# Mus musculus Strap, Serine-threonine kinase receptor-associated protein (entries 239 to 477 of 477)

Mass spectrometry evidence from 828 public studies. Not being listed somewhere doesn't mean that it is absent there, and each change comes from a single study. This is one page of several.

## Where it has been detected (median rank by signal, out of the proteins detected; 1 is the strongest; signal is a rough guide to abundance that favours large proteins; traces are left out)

- dentate gyrus [rank 1100 of 3800 (2 studies, 740 to 1400)]
- monocytic MDSCs [rank 760 of 1900 (1 study)]
- naive CD4+ T cells [rank 980 of 3100 (3 studies, 820 to 2500)]
- cecum [rank 1100 of 4200 (1 study)]
- thoracic aorta [rank 1600 of 7900 (1 study)]
- pancreatic beta cells [rank 930 of 2700 (2 studies, 370 to 1500)]
- soleus muscle [rank 1200 of 4200 (7 studies, 710 to 1800)]
- heart left ventricle [rank 1200 of 4200 (5 studies, 1100 to 1900)]
- aorta [rank 1100 of 4000 (4 studies, 1000 to 2200)]
- distal colon [rank 1400 of 6000 (1 study)]
- muscle-tendon junction [rank 1100 of 3400 (1 study)]
- intestine [rank 1400 of 6000 (4 studies, 300 to 2700)]
- colon [rank 1100 of 3400 (11 studies, middle half 960 to 1200)]
- blood basophils [rank 1100 of 3700 (1 study)]
- 4-cell embryo [rank 750 of 1700 (4 studies, 550 to 980)]
- brown adipose tissue [rank 1200 of 4300 (11 studies, middle half 1100 to 1300)]
- lymph node fibroblastic reticular cells [rank 960 of 2800 (1 study)]
- cochlea [rank 660 of 1300 (1 study)]
- flexor digitorum brevis muscle [rank 750 of 1700 (1 study)]
- naive CD8+ T cells [rank 1300 of 4700 (2 studies, 1100 to 1400)]
- mammary tumor cells [rank 970 of 2800 (2 studies, 300 to 1600)]
- colon crypt stem cells [rank 740 of 1600 (1 study)]
- glomerular endothelial cells [rank 1200 of 4000 (1 study)]
- spinal cord [rank 1100 of 3300 (5 studies, 810 to 1400)]
- quadriceps muscle [rank 1000 of 3100 (3 studies, 520 to 1200)]
- visceral adipose tissue [rank 1500 of 6300 (2 studies, 1400 to 1600)]
- dentate gyrus granule cell layer [rank 1200 of 3700 (1 study)]
- dorsal root ganglion macrophages [rank 820 of 1900 (1 study)]
- ear dermis [rank 840 of 2000 (1 study)]
- retina [rank 1300 of 4400 (13 studies, middle half 1100 to 1600)]
- proximal colon [rank 1500 of 5900 (1 study)]
- gonadal white adipocytes [rank 1700 of 7600 (1 study)]
- prostate [rank 1100 of 3100 (2 studies, 990 to 1200)]
- cortical GFP-negative cells [rank 1200 of 3900 (2 studies, 860 to 1600)]
- oocytes [rank 880 of 2000 (7 studies, 380 to 1300)]
- back skin dermis [rank 850 of 1900 (1 study)]
- colonic mucus [rank 770 of 1500 (1 study)]
- Renca cells [rank 610 of 920 (1 study)]
- colon absorptive progenitor cells [rank 820 of 1600 (1 study)]
- Pfa1 embryonic fibroblasts [rank 880 of 1900 (1 study)]
- right ventricle [rank 1400 of 4800 (4 studies, 1100 to 1900)]
- skin [rank 1000 of 2600 (4 studies, 570 to 1200)]
- olfactory bulb [rank 1200 of 3600 (3 studies, 740 to 1600)]
- left ventricle [rank 1400 of 4700 (6 studies, 420 to 1900)]
- right atrium [rank 1500 of 5500 (2 studies, 1000 to 2000)]
- pulmonary artery smooth muscle cells [rank 970 of 2200 (1 study)]
- heart [rank 1300 of 3700 (31 studies, middle half 1000 to 1400)]
- left atrium [rank 1500 of 5300 (2 studies, 930 to 2100)]
- metaphase II oocytes [rank 860 of 1600 (1 study)]
- hepatocellular carcinoma tumor [rank 700 of 1100 (1 study)]
- bone marrow-derived macrophages (Mus musculus with Mycobacterium avium) [rank 990 of 2100 (1 study)]
- aortic root [rank 1100 of 2400 (1 study)]
- motor cortex [rank 980 of 2100 (1 study)]
- hepatocytes [rank 1700 of 6600 (3 studies, 580 to 2300)]
- brain endothelial cells [rank 1500 of 4300 (5 studies, 1300 to 1600)]
- fetal liver HSPCs [rank 1400 of 3800 (1 study)]
- colon enterocytes [rank 890 of 1500 (1 study)]
- blood plasma [rank 1100 of 2400 (1 study)]
- adipose tissue [rank 1900 of 6500 (1 study)]
- reticulocytes [rank 1000 of 2000 (1 study)]
- circle of Willis [rank 1500 of 4000 (1 study)]
- liver endothelial cells [rank 1500 of 4100 (1 study)]
- aortic arch [rank 1000 of 1900 (2 studies, 650 to 1400)]
- synovial fluid [rank 1100 of 2000 (1 study)]
- liver-recruited macrophages [rank 1600 of 4600 (1 study)]
- glomerulus [rank 1700 of 5100 (4 studies, 1300 to 2400)]
- forepaw [rank 1400 of 3500 (1 study)]
- trachea [rank 860 of 1300 (1 study)]
- superior mesenteric artery [rank 1200 of 2400 (1 study)]
- Purkinje cells [rank 1300 of 2600 (1 study)]
- Hoxb8-derived neutrophils [rank 1600 of 3900 (1 study)]
- medial prefrontal cortex [rank 1200 of 2400 (1 study)]
- splenic CD4+ T cells [rank 1000 of 1700 (1 study)]
- medial forebrain bundle [rank 990 of 1500 (1 study)]
- heart infarct border zone [rank 1400 of 2900 (1 study)]
- blood myeloid cells [rank 2100 of 6000 (1 study)]
- kidney (Mus musculus with Mouse kidney parvovirus) [rank 1200 of 2100 (1 study)]
- ventral mesencephalon [rank 1000 of 1500 (1 study)]
- mast cells [rank 2200 of 6600 (1 study)]
- EpH4 cells [rank 1100 of 1800 (1 study)]
- subcutaneous white adipose tissue [rank 2100 of 6100 (3 studies, 1400 to 2300)]
- nucleus accumbens [rank 1200 of 1900 (3 studies, 990 to 1700)]
- tibialis anterior muscle [rank 1200 of 2000 (3 studies, 1200 to 1300)]
- small intestine epithelium [rank 1800 of 4200 (2 studies, 1500 to 2100)]
- kidney tubules [rank 2200 of 6100 (2 studies, 2100 to 2200)]
- tendon [rank 1500 of 3000 (2 studies, 1300 to 1800)]
- Th17 cells [rank 1900 of 4600 (2 studies, 570 to 3200)]
- triceps brachii muscle [rank 1300 of 2000 (1 study)]
- gastric epithelial cells [rank 1900 of 4400 (1 study)]
- intestinal epithelial cells [rank 2600 of 7300 (1 study)]
- induced regulatory T cells [rank 1900 of 3800 (1 study)]
- cerebrospinal fluid [rank 1700 of 2800 (1 study)]
- abscess interface (Mus musculus with Staphylococcus aureus) [rank 1500 of 2200 (1 study)]
- primary hepatocytes [rank 2500 of 4900 (2 studies, 1700 to 3200)]
- sperm [rank 2500 of 4600 (2 studies, 2300 to 2600)]
- activated CD4+ T cells [rank 2500 of 4600 (2 studies, 2200 to 2800)]

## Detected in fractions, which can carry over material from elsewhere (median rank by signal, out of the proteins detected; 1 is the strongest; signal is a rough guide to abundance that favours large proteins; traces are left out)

- liver, extracellular matrix [rank 24 of 2800 (1 study)]
- embryonic fibroblasts, chromatin gradient fraction 5 [rank 100 of 570 (1 study)]
- MH-S cells, extracellular vesicles [rank 270 of 4300 (1 study)]
- MC38 cells, culture medium [rank 180 of 1800 (1 study)]
- J774 macrophages, light membranes [rank 260 of 3100 (1 study)]
- small intestine, extracellular vesicles [rank 150 of 900 (1 study)]
- C2C12 cells, cytoplasm [rank 420 of 6900 (1 study)]
- gastrocnemius muscle, soluble fraction [rank 360 of 4300 (1 study)]
- brain microvessels, microvascular fragments [rank 540 of 9100 (1 study)]
- mesothelial cells, cytosol [rank 430 of 4200 (1 study)]
- astrocytes, culture medium [rank 410 of 3400 (1 study)]
- pancreatic cancer cells, culture medium [rank 390 of 2800 (1 study)]
- embryonic stem cells, cytosol [rank 440 of 3300 (1 study)]
- pancreas, soluble fraction [rank 490 of 4000 (1 study)]
- cortical neuron soma, soma [rank 620 of 5800 (1 study)]
- embryonic fibroblasts, membranes [rank 510 of 3700 (1 study)]
- bone marrow, cytoplasm [rank 750 of 7300 (1 study)]
- cerebral cortex, cytosol [rank 830 of 8200 (1 study)]
- embryonic fibroblasts, cytoplasm [rank 420 of 2000 (1 study)]
- cytotoxic T cells, culture medium [rank 300 of 1000 (1 study)]
- hippocampus, cytosol [rank 840 of 7800 (1 study)]
- cortical cultures, culture medium (Mus musculus with Human alphaherpesvirus 1) [rank 520 of 2600 (1 study)]
- embryonic stem cells, nuclear extract [rank 580 of 3200 (2 studies, 480 to 700)]
- small intestinal epithelial cells, cytosol [rank 730 of 4900 (1 study)]
- frontal cortex, synaptosomes [rank 580 of 3000 (1 study)]
- brain, nucleus [rank 590 of 3100 (1 study)]
- SCLC cells, extracellular vesicles [rank 510 of 2300 (1 study)]
- T-cell blasts, exosomes [rank 640 of 3500 (1 study)]
- primary myoblasts, cytoplasm [rank 680 of 3800 (1 study)]
- cortical neuron neurites, neurites [rank 740 of 4500 (1 study)]
- brain endothelial cells, culture medium [rank 520 of 2000 (1 study)]
- embryonic stem cells, nucleus [rank 870 of 5400 (2 studies, 700 to 1000)]
- cortical cultures, culture medium [rank 620 of 2500 (1 study)]
- cancer-associated fibroblasts, culture medium [rank 730 of 3400 (1 study)]
- brain, synaptic vesicles [rank 710 of 3100 (1 study)]
- cerebral cortex, synaptoneurosomes [rank 1200 of 8600 (1 study)]
- hepatic stellate cells, cytosol [rank 740 of 3100 (1 study)]
- C2C12 cells, nucleus [rank 1000 of 5800 (1 study)]
- 9091 pancreatic cancer cells, culture medium [rank 710 of 2700 (1 study)]
- retina photoreceptor segments, photoreceptor segments [rank 770 of 3000 (1 study)]
- neocortex, 80S ribosomes [rank 660 of 2200 (1 study)]
- striatum synaptosomes, synaptosomes [rank 710 of 2500 (1 study)]
- stem cells, chromatin [rank 940 of 4300 (1 study)]
- iKras PDAC cells, OOPS organic phase [rank 760 of 2800 (1 study)]
- liver, cytoplasm [rank 1200 of 6600 (1 study)]
- epiblast stem cells, chromatin [rank 970 of 4000 (1 study)]
- lung, extracellular vesicles [rank 930 of 3600 (1 study)]
- cerebral cortex, synaptosomes [rank 1300 of 6400 (2 studies, 1000 to 1500)]
- retina outer nuclear layer, outer nuclear layer [rank 910 of 3200 (1 study)]
- mesothelial cells, membranes [rank 1300 of 6000 (1 study)]
- lung, nuclear extract [rank 1400 of 7400 (1 study)]
- heart left ventricle, soluble fraction [rank 1200 of 5500 (1 study)]
- early differentiated embryonic stem cells, chromatin [rank 1100 of 4200 (1 study)]
- inferior colliculus, synaptosome-enriched P2 fraction [rank 1200 of 4700 (1 study)]
- T-cell blasts, T-cell immunological synaptosomes [rank 970 of 3300 (1 study)]
- spinal cord, insoluble fraction [rank 1100 of 3800 (1 study)]
- striatum, synaptosomes [rank 1600 of 7800 (1 study)]
- small intestinal epithelial cells, membranes [rank 1500 of 6400 (1 study)]
- liver, post-nuclear supernatant [rank 1100 of 3800 (1 study)]
- hippocampus, synaptosomes [rank 1300 of 5000 (3 studies, 1000 to 1600)]
- kidney, nuclear extract [rank 1600 of 7200 (1 study)]
- liver, nuclear extract [rank 1600 of 6500 (1 study)]
- brain endothelial cells, extracellular vesicles [rank 1500 of 4900 (1 study)]
- embryonic stem cells, chromatin [rank 1900 of 7900 (1 study)]
- bone marrow, membranes [rank 2000 of 8500 (1 study)]

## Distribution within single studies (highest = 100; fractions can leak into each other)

- blastocyst 100, morula 82, germinal vesicle oocytes 53, 1-cell embryo 35, down to 2-cell embryo 29
- thymus 100, spleen 68, lung 19, kidney 17
- brain nucleus 100, liver nucleus 24, brain pericentric heterochromatin 21, liver pericentric heterochromatin 2
- BV-2 cells 100, cultured microglia 68, microglia 39
- skeletal muscle 100, brain 84, large intestine 65, bone marrow 65, down to lung 45
- fractions of neural stem cells: cytosol 100, whole 51, nucleus 20
- fractions of 4T1 cells: small extracellular vesicles 100, large extracellular vesicles 73, blebbisomes 49, 2800 g pellet 45, down to motile vesicles 17

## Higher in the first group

- primary B cells from mouse lymph nodes, activated in culture; LPS + IL-4 stimulation vs naive: 2.2× (n=3)
- primary B cells from mouse lymph nodes; activated vs naive: 2.8× (n=3)
- CD19+ B cells sorted from lymph nodes of adult C57BL/6 mice; LPS and IL-4 (24 h) vs naive: 2.3× (n=3)
- B cells purified from lymph nodes of adult C57BL/6 mice; anti-CD40 (40 h) vs naive: 1.9× (n=3)
- B cells purified from lymph nodes of adult C57BL/6 mice; anti-CD40 + IL-4 (40 h) vs naive: 1.9× (n=3)
- B cells purified from lymph nodes of adult C57BL/6 mice; anti-IgM (40 h) vs naive: 2.8× (n=3)
- B cells purified from lymph nodes of adult C57BL/6 mice; anti-IgM + anti-CD40 (40 h) vs naive: 3.1× (n=3); this study has 2 more such comparisons
- CD8+ T cells from wild-type mice; CD3/CD28 stimulation for 48 h vs not stimulated, Foxk1 knockout: 2.3× (n=4)
- mouse embryonic fibroblasts and early iPSC colonies during reprogramming with Yamanaka factors; day 3 vs day 0 of reprogramming, wild-type: 1.9× (n=3)
- liver of LAP-tTA/tetO-MYC mice; MYC-driven hepatocellular carcinoma (MYC on) vs normal liver (MYC off): 2.1× (n=9)
- naive CD4+ T cells purified from spleens of mice; 24 h activation with anti-CD3/CD28 vs resting, young mice: 2.3× (n=3)
- islets of Langerhans from young adult mice; beta-cell Atg7 knockout vs littermate control: 1.4× (n=3)
- sorted blood reticulocytes of mice; Ube2h conditional knockout vs wild type: 1.7× (n=3)
- sorted blood reticulocytes of mice; Ypel5 conditional knockout vs wild type: 1.4× (n=3)
- sorted blood reticulocytes of mice; Ube2h conditional knockout (Vav1-Cre) vs wild type: 1.8× (n=3)
- sorted blood reticulocytes of mice; Maea conditional knockout (Vav1-Cre) vs wild type: 2.4× (n=2)
- flow-sorted splenic CD4+ T cells from Plasmodium chabaudi-infected mice at day 6 of infection; activated (CD11a-positive) vs control (CD11a-negative) CD4+ T cells, in wild-type mice: 1.7× (n=3)
- flow-sorted splenic CD4+ T cells from Plasmodium chabaudi-infected mice at day 6 of infection; activated (CD11a-positive) vs control (CD11a-negative) CD4+ T cells, in P2rx7 knockout mice: 1.7× (n=3)

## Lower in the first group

- mouse Ba/F3 cells expressing FLT3-ITD with the insertion in the juxtamembrane domain; quizartinib (24 h) vs untreated: 1.7× (n=4)
- subcellular fractions of mouse Ba/F3 cells expressing FLT3-ITD in the juxtamembrane domain; midostaurin (100 nM, 24 h) vs untreated: 2.2× (n=3)
- single pre-implantation mouse embryos; mTOR inhibitor (5 days) vs normal E4.5: 1.7× (n=4)
- conditioned medium (secretome) of cultured wild-type mouse bone marrow-derived macrophages; M1 polarisation vs M0, wild-type macrophages: 1.8× (n=4)
- decellularized extracellular matrix of colon from mice; DSS colitis day 80 vs healthy: 5× (n=5)
- EpCAM+ colonic epithelial cells sorted from distal colon of C57BL/6 mice; CRM12 C. rodentium-attached cells (6 dpi) vs uninfected: 1.5× (n=3)
- EpCAM+ colonic epithelial cells sorted from distal colon of C57BL/6 mice; C. rodentium-attached vs non-attached cells, CRM12 infection at 6 dpi: 1.6× (n=3)
- mouse embryonic fibroblasts and early iPSC colonies during reprogramming with Yamanaka factors; CYLD-deficient vs wild-type, day 3 of reprogramming: 1.5× (n=3)
- mouse embryonic fibroblasts and early iPSC colonies during reprogramming with Yamanaka factors; CYLD-deficient vs wild-type, day 4 of reprogramming: 1.5× (n=3)
- gastrocnemius muscle of adult male mice; COX10 knockout vs wild type: 1.6× (n=3)
- neutrophils differentiated from mouse Hoxb8 cells for 4 days vs mouse Hoxb8 cell-derived progenitors, before differentiation; day 4 neutrophils vs day 0 progenitors, control cells: 2.7× (n=3)
- immortalized mouse macrophages (wild type); LPS (6 h) vs untreated: 1.8× (n=3)
- immortalized mouse macrophages (wild type); LPS (24 h) vs untreated: 1.7× (n=3)
- immortalized mouse macrophages with CRISPR MARCKS knockout; LPS (6 h) vs untreated, in MARCKS knockout cells: 2.2× (n=3)
- immortalized mouse macrophages with CRISPR MARCKS knockout; LPS (24 h) vs untreated, in MARCKS knockout cells: 2.4× (n=3)

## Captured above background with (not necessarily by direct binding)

- immunoprecipitates from mouse C2C12 myoblasts transfected with CPEB1 (T171A, S177A)-mVenus; anti-mVenus IP of CPEB1 (T171A, S177A)-mVenus vs IgG control IP: quantified only in Mutant CPEB1 IP (n=2)
- cerebral cortex of E18.5 mouse embryos; anti-Menin pull-down vs control IgG pull-down: 14× (n=2)
- anti-GR ChIP pull-downs from mouse embryonic fibroblasts; anti-GR pull-down vs IgG pull-down, in wild-type cells: quantified only in wild-type GR (n=3)
- streptavidin pull-downs of BirA*-fusion proximity labeling in mouse embryonic fibroblasts (MEFs); BirA*-Roquin-1 pull-down vs BirA* alone: 6.5× (n=4)
- anti-KLF5 and control IgG immunoprecipitations from mouse E14 embryonic stem cells; KLF5 antibody pull-down vs IgG control: 4.5× (n=3)
- co-immunoprecipitations from mouse N2A cells expressing HA-tagged human SFPQ variants or empty vector; wild-type SFPQ pull-down vs empty vector: 2.3× (n=4)
- co-immunoprecipitations from mouse N2A cells expressing HA-tagged human SFPQ variants or empty vector; altSFPQ pull-down vs empty vector: 2.4× (n=4)
- co-immunoprecipitations from mouse N2A cells expressing HA-tagged human SFPQ variants or empty vector; NLS-truncated SFPQ pull-down vs empty vector: 2.2× (n=4)
- anti-FLAG pull-downs from nuclear extracts of mouse P19 cells expressing Trnp1; FLAG-Trnp1 pull-down vs untagged Trnp1 control: quantified only in FLAG-Trnp1 (n=3)
- nucleic acid affinity pull-downs from lysates of mouse RAW 264.7 macrophages; poly(A:U) vs poly(U): 680× (n=4)
- nucleic acid affinity pull-downs from lysates of mouse RAW 264.7 macrophages; 5' cap ssRNA vs 5' hydroxyl ssRNA: 950× (n=4)
- nucleic acid affinity pull-downs from lysates of mouse RAW 264.7 macrophages; 5' cap0 ssRNA vs 5' hydroxyl ssRNA: 2400× (n=4)
- nucleic acid affinity pull-downs from lysates of mouse RAW 264.7 macrophages; 5' cap1 ssRNA vs 5' hydroxyl ssRNA: 1900× (n=4)
- pull-downs with biotinylated peptides from sciatic nerve axoplasm of mice; R3 peptide pull-down vs A3 control peptide pull-down: quantified only in R3 peptide (n=3)
- anti-SRPK1 and control IgG immunoprecipitates from adult mouse testis lysate; SRPK1 pull-down vs IgG control: 6.9× (n=3)

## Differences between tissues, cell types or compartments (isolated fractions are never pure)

- extracellular vesicles from mouse 4T1 breast cancer cells; MoVes vs small EVs: 5.2× lower (n=3)
- extracellular vesicles from mouse 4T1 breast cancer cells; MoVes vs large EVs: 4.9× lower (n=3)
- Mus musculus; brain capillary fraction vs whole brain lysate: 3.1× lower (n=4)
- Mus musculus; isolated brain endothelial cells vs full brain tissue: 1.9× lower (n=4)
- Mus musculus; GFP-positive interneurons vs GFP-negative cells, both sham: 1.5× higher (n=6)
- Mus musculus; kidney vs brain: 1.6× lower (n=2)
- Mus musculus liver; pericentric heterochromatin vs whole nuclei, liver: 13× lower (n=3)
- Mus musculus nuclear extract; lung vs liver, ZT7: 1.5× higher (n=3)
- mouse neural stem cells; nucleus vs whole cell input: 2.6× lower (n=4)
- mouse neural stem cells; nucleus vs cytosol: 5.1× lower (n=4)
- Mus musculus T-cell blasts; TIS vs parental cell lysate: 2.1× lower (n=3)
- Mus musculus T-cell blasts; exosomes vs parental cell lysate: 3.8× lower (n=3)
- Mus musculus T-cell blasts; TIS vs parental cell lysate: 4× lower (n=3)
- soleus muscle of mice, dissected into parts; tendon vs muscle-tendon junction: 2× lower (n=4)

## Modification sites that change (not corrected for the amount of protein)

- S335 phosphorylation (Q9Z1Z2): mouse 3T3-L1 adipocytes differentiated in culture; chronic insulin vs untreated, both insulin-stimulated: 2.1× higher (n=4)
- S335 phosphorylation (Q9Z1Z2): mouse Ba/F3 pro-B cells expressing JAK2; EPO vs untreated, wild-type JAK2: 2× lower (n=4)
- S338 phosphorylation (Q9Z1Z2): mouse Ba/F3 pro-B cells expressing JAK2; EPO vs untreated, wild-type JAK2: 1.9× lower (n=4)
- T345 phosphorylation (Q9Z1Z2): 3T3-L1 adipocytes differentiated in culture from fibroblasts; BCNU and auranofin (2 h) vs untreated, both stimulated with insulin: 2.7× lower (n=4)
- T345 phosphorylation (Q9Z1Z2): 3T3-L1 adipocytes differentiated in culture from fibroblasts; insulin stimulation vs no insulin, both untreated: 16× higher (n=4)
- T345 phosphorylation (Q9Z1Z2): mouse 3T3-L1 adipocytes differentiated in culture; insulin (100 nM, 10 min) vs no insulin, in control cells: 6.5× higher (n=6)
- T345 phosphorylation (Q9Z1Z2): mouse 3T3-L1 adipocytes differentiated in culture; insulin (100 nM, 10 min) vs no insulin, in MPQ-treated cells: quantified only in MPQ insulin (n=4)
- T345 phosphorylation (Q9Z1Z2): mouse 3T3-L1 adipocytes differentiated in culture; dexamethasone vs untreated, both insulin-stimulated: 1.7× lower (n=4)
- T345 phosphorylation (Q9Z1Z2): mouse 3T3-L1 adipocytes differentiated in culture; antimycin A vs untreated, both insulin-stimulated: 2× lower (n=4)